## OJ1528D07.7 – Glyceraldehyde-3-phosphate dehydrogenase in Oryza sativa

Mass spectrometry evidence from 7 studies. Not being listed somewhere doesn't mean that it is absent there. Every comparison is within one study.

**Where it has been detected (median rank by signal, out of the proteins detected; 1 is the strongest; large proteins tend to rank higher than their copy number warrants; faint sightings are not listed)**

• seedling: rank 9 of 4200 (1 study)
• leaf: rank 15 of 3700 (4 studies, 9 to 300)
• leaf (Oryza sativa with Schizotetranychus oryzae): rank 22 of 510 (1 study)
• shoot (Oryza sativa with Rhizoctonia solani): rank 140 of 4300 (1 study)
• shoot: rank 140 of 4300 (1 study)

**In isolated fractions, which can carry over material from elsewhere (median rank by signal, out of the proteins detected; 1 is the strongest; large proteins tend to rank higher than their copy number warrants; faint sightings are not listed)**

• leaf, plasma membrane: rank 210 of 2000 (1 study)
• shoot, extracellular vesicles: rank 440 of 3900 (1 study)
• shoot, extracellular vesicles (Oryza sativa with Rhizoctonia solani): rank 580 of 3300 (1 study)